Mus musculus ATP-dependent RNA helicase DHX58 (Dhx58)

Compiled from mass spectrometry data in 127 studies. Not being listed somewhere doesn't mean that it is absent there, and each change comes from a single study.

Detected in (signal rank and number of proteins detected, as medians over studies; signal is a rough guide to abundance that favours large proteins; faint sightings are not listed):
• spinal cord macrophages	#950 of 8400 (1 study)
• monocytic MDSCs	#460 of 1900 (1 study)
• skin fibroblasts	#1100 of 5400 (1 study)
• bone marrow-derived macrophages	#1400 of 6200 (8 studies, middle half 930 to 1500)
• preosteoclasts	#1500 of 5600 (1 study)
• pericytes	#1700 of 5000 (1 study)
• liver sinusoidal endothelial cells	#2000 of 6500 (1 study)
• cultured microglia	#2200 of 7000 (1 study)
• activated splenocytes	#1900 of 5000 (1 study)
• brain endothelial cells	#1600 of 3100 (1 study)
• B cells	#2400 of 6800 (2 studies, 2300 to 2500)
• Th17 cells	#2300 of 6000 (1 study)
• lung tumor	#2200 of 5500 (1 study)
• blood myeloid cells	#2300 of 6000 (1 study)
• ML-1 cells	#2500 of 7000 (1 study)
• colon	#2900 of 8800 (3 studies, 2700 to 5300)
• round spermatids	#2400 of 6100 (2 studies, 2300 to 2600)
• splenic red pulp macrophages	#2700 of 6400 (1 study)
• naive CD4+ T cells	#2200 of 4200 (2 studies, 1900 to 2500)
• immortalized bone marrow-derived macrophages	#2300 of 4800 (2 studies, 1900 to 2800)
• CD8+ T cells	#2800 of 6900 (7 studies, 1300 to 4700)
• bone marrow	#3000 of 7600 (2 studies, 2600 to 3400)
• small intestine	#2900 of 6000 (2 studies, 1600 to 4200)
• hepatocytes	#3200 of 7100 (2 studies, 2400 to 3900)
• lung neutrophils	#2400 of 4200 (1 study)
• activated CD4+ T cells	#2500 of 4400 (1 study)
• spleen B cells	#3000 of 5900 (2 studies, 3000 to 3100)
• large intestine	#3400 of 7300 (1 study)
• bone marrow inflammatory monocytes	#3300 of 6700 (1 study)
• testis	#3500 of 7200 (2 studies, 2200 to 4800)
• peritoneal macrophages	#3400 of 6800 (1 study)
• lymph node T cells	#3500 of 7000 (1 study)
• RAW264.7 cells	#3300 of 6200 (1 study)
• T cells	#3700 of 7400 (1 study)
• liver	#3300 of 6000 (25 studies, middle half 2800 to 4000)
• activated B cells	#3800 of 7800 (2 studies, 3800 to 3900)
• spleen	#4000 of 8100 (7 studies, 2700 to 4100)
• bone marrow monocytes	#2800 of 4100 (1 study)
• marginal zone B cells	#3300 of 4900 (1 study)
• splenic marginal zone B cells	#3300 of 4900 (1 study)
• colon epithelial cells	#4200 of 7300 (2 studies, 3800 to 4500)
• thymus	#4600 of 8000 (1 study)
• femur	#4200 of 6200 (1 study)
• CD4+ T cells	#4600 of 7400 (3 studies, 3600 to 4900)
• Th2 cells	#4500 of 7200 (2 studies, 4100 to 4900)
• striatum	#4900 of 7800 (1 study)
• cytotoxic T cells	#4500 of 6800 (3 studies, 4400 to 4600)
• NIH-3T3 cells	#4700 of 6800 (1 study)
• lung	#4800 of 7000 (3 studies, 4000 to 6400)
• visceral adipose tissue	#5400 of 8700 (1 study)
• subcutaneous adipose tissue	#5500 of 8700 (1 study)
• glomeruli	#6700 of 9700 (1 study)
• kidney	#7000 of 11000 (1 study)

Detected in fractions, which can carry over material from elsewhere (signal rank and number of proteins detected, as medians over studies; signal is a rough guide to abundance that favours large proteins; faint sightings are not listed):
• liver, extracellular matrix	#600 of 2800 (1 study)
• bone marrow, cytoplasm	#2000 of 7300 (1 study)
• bone marrow, membranes	#2600 of 8900 (1 study)

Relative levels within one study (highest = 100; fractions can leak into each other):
• cultured microglia 100, microglia 3, BV-2 cells 3
• liver 100, kidney 30, brain 21
• small intestine 100, spleen 48, large intestine 39, bone marrow 38, down to gonadal adipose tissue 17

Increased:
• LPS + IL-4 stimulation vs naive [primary B cells from mouse lymph nodes, activated in culture]: 5.8-fold (n=3)
• LPS and IL-4 (24 h) vs naive [CD19+ B cells sorted from lymph nodes of adult C57BL/6 mice]: 4.3-fold (n=3)
• TLR9 ligand added vs none, in wild-type B cells stimulated with anti-IgM and anti-CD40 [splenic CD23+ B cells from mice, purified and stimulated in vitro]: 1.7-fold (n=4)
• TLR9 ligand added vs none, in Rock1 knockout B cells stimulated with anti-IgM and anti-CD40 [splenic CD23+ B cells from mice, purified and stimulated in vitro]: 1.7-fold (n=4)
• GATA-2 -77 enhancer mutant vs wild type [FACS-sorted blood progenitor cells from mice]: 2.1-fold (n=3)
• LPS (24 h) vs untreated, wild type [bone marrow-derived macrophages from mice]: 1.7-fold (n=3)
• LPS (48 h) vs untreated, wild type [bone marrow-derived macrophages from mice]: 1.7-fold (n=3)
• LPS vs untreated [bone marrow-derived macrophages of C57BL/6 mice differentiated in culture with CSF1]: 1.8-fold (n=3)
• 24 h starvation vs untreated [cultured Kras-driven mouse cancer cells (PMXS vector control line)]: 1.4-fold (n=3)
• DSS colitis day 10 vs healthy [decellularized extracellular matrix of colon from mice]: 2.3-fold (n=5)
• LPS (24 h) vs untreated, in wild type cells [immortalized adult-derived mouse microglial (IMG) cells]: 8.2-fold (n=3)
• LPS (24 h) vs untreated, in Kdm5b knockout cells [immortalized adult-derived mouse microglial (IMG) cells]: 9.4-fold (n=3)
• LPS (12 h) vs untreated [immortalised bone marrow-derived macrophages (iBMDM) from mice, control sgRNA]: 2-fold (n=4)
• Pam3CSK4 (100 ng/mL, 6 h) vs untreated [immortalized bone-marrow-derived macrophages from mice]: 2.2-fold (n=3)
• extracellular Kdo2-lipid A (1 ng/mL, 24 h) vs untreated [immortalized bone-marrow-derived macrophages from mice]: 2.2-fold (n=3)
• Pam3CSK4 priming then transfected Kdo2-lipid A vs untreated [immortalized bone-marrow-derived macrophages from mice]: 2.7-fold (n=3)
• Pam3CSK4 priming then transfected lipid IVa vs untreated [immortalized bone-marrow-derived macrophages from mice]: 1.8-fold (n=3)
• LPS (6 h) vs untreated, in MARCKS knockout cells [immortalized mouse macrophages with CRISPR MARCKS knockout]: quantified only in KO LPS 6 h (n=3)
• LPS (24 h) vs untreated, in MARCKS knockout cells [immortalized mouse macrophages with CRISPR MARCKS knockout]: quantified only in KO LPS 24 h (n=3)
• Mycobacterium tuberculosis infection (MOI 5, 24 h) vs uninfected [J774.2 mouse macrophage cells]: 1.8-fold (n=3)
• sepsis-associated acute kidney injury vs sepsis without kidney injury, both 24 h after LPS [kidney of adult male C57BL/6 mice]: 3.1-fold (n=6)
• Slc6a6 (TauT) knockout vs wild type [Lin-negative leukemia stem cells sorted from spleens of leukemic mice]: 2.3-fold (n=5)
• hepatocyte-specific HyD-LIR-Venus expression (Alb-Cre) vs HyD-LIR flox/flox control without Cre [livers of 5-week-old HyD-LIR flox/flox mice]: 3.2-fold
• CDAHFD vs regular chow [liver of mice]: 1.6-fold (n=6)
• CGI-58 ASO vs control ASO, both on CDAHFD [liver of mice fed a choline-deficient, L-amino acid-defined, high-fat diet]: 1.5-fold (n=6)
• HPRT1 DsiRNA lipid nanoparticles vs no lipid nanoparticles, wild type [liver of mice]: 12-fold (n=3)
• HPRT1 DsiRNA lipid nanoparticles vs no lipid nanoparticles, LDLR knockout [liver of mice]: 8-fold (n=3)
• hepatocyte-specific Atg7 knockout vs control [cytoplasmic fraction of livers from 3-month-old C57BL/6 mice]: 5.5-fold
• C26 tumour-bearing cachexia vs PBS control, both vehicle-treated [liver of adult male CD2F1 mice]: 1.7-fold (n=4)
• Neisseria OMVs (50 µg/mL, 24 h) vs PBS [mouse macrophages in culture]: 4.2-fold (n=3)
• LPS (100 ng/ml, 24 h) vs untrained [macrophages differentiated in culture from mouse Hoxb8 progenitors with M-CSF]: 3.1-fold (n=4)
• poly(I:C) (10 µg/ml, 24 h) vs untrained [macrophages differentiated in culture from mouse Hoxb8 progenitors with M-CSF]: 3.7-fold (n=4)
• APP NL-G-F knock-in vs wild type, 12 months old [CD11b-positive microglia isolated from cerebrum of mice]: 1.6-fold (n=3)
• CpG vs mock [MutuDC dendritic cell line from mouse]: 13-fold (n=3)
• IFN-γ and LPS (24 h) vs untreated [mouse RAW264.7 macrophage cell line]: 6.2-fold (n=3, technical repeats)
• IFN-γ activation vs resting [phagosomes isolated from RAW264.7 mouse macrophages]: quantified only in IFN-γ (n=3)
• LPS vs untreated, in ROSA control knockout cells [RAW264.7-Dox-Cas9 mouse macrophage cells with Cas9 induced by doxycycline]: 3.9-fold (n=3)
• early diplotene vs late pachytene spermatocytes [sorted male germ cells from mouse testis]: 2.1-fold (n=3)
• 4 weeks vs 1 week of age [spleen of C57BL/6J mice]: 2.2-fold (n=10)

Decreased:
• activated vs naive [primary B cells from mouse lymph nodes]: 4.6-fold (n=3)
• anti-CD40 (40 h) vs naive [B cells purified from lymph nodes of adult C57BL/6 mice]: 1.8-fold (n=3)
• anti-IgM (40 h) vs naive [B cells purified from lymph nodes of adult C57BL/6 mice]: 3.6-fold (n=3)
• anti-IgM + anti-CD40 (40 h) vs naive [B cells purified from lymph nodes of adult C57BL/6 mice]: 2.1-fold (n=3)
• anti-IgM + anti-CD40 + IL-4 (40 h) vs naive [B cells purified from lymph nodes of adult C57BL/6 mice]: 2.3-fold (n=3)
• anti-IgM + IL-4 (40 h) vs naive [B cells purified from lymph nodes of adult C57BL/6 mice]: 2.1-fold (n=3)
• CD3/CD28 activation for 24 h vs non-stimulated, empty vector [primary CD4+ T cells from mice transduced with an empty vector]: 2.2-fold (n=4)
• CD3/CD28 activation for 48 h vs non-stimulated, empty vector [primary CD4+ T cells from mice transduced with an empty vector]: 2.4-fold (n=4)
• CD3/CD28 stimulation for 48 h vs not stimulated, Foxk1 knockout [CD8+ T cells from wild-type mice]: 2.8-fold (n=4)
• wild-type C. rodentium-attached cells (6 dpi) vs uninfected [EpCAM+ colonic epithelial cells sorted from distal colon of C57BL/6 mice]: 1.5-fold (n=3)
• CRM12 C. rodentium-attached cells (6 dpi) vs uninfected [EpCAM+ colonic epithelial cells sorted from distal colon of C57BL/6 mice]: 1.3-fold (n=3)
• CCDC134 knockout vs control sgRen [Hoxb8-immortalized myeloid progenitors from C57BL/6 mice differentiated into macrophages in culture]: 1.9-fold (n=4)
• Kdm5b knockout pool vs wild type, both with LPS for 24 h [immortalized adult-derived mouse microglial (IMG) cells]: 1.9-fold (n=3)
• extracellular lipid IVa vs extracellular Kdo2-lipid A (1 ng/mL, 24 h) [immortalized bone-marrow-derived macrophages from mice]: 2.4-fold (n=3)
• liver-specific Lonp1 knockout vs wild type [liver of mice]: 4.1-fold (n=3)
• Ube2h conditional knockout (Vav1-Cre) vs wild type [sorted blood reticulocytes of mice]: 2.2-fold (n=3)
• fluvastatin pre-treatment vs none, both LPS + IL-4 in normal medium [splenic B cells from adult C57BL/6J mice]: 1.8-fold (n=4)
• fluvastatin pre-treatment vs none, both LPS + IL-4 in cholesterol-free medium [splenic B cells from adult C57BL/6J mice]: 2.1-fold (n=4)

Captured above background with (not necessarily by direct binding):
• Biotin-pd7SK pull-down vs scrambled Biotin-scr control [streptavidin pull-downs with biotinylated RNA oligonucleotides from lysate of mouse NSC-34 cells]: 50-fold (n=3)
• poly(A:U) vs poly(U) [nucleic acid affinity pull-downs from lysates of mouse RAW 264.7 macrophages]: 39-fold (n=4)
• TurboID-TTP pull-down vs TurboID alone, both after epoxomicin for 4 h [streptavidin pull-downs of biotinylated proteins from mouse RAW264.7 macrophage cells expressing TurboID]: 2.1-fold (n=3)

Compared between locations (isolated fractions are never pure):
• liver vs brain [Mus musculus]: 4.7-fold higher (n=2)
• pDC vs cDC2 [Mus musculus]: 1.8-fold lower (n=4)

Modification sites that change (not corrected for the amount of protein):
• Y479 phosphotyrosine (Q99J87): Fgfr2 lacking exon 18 vs full-length Fgfr2 [mouse NMuMG mammary epithelial cells stably expressing the indicated construct]: quantified only in Fgfr2-FL (n=3)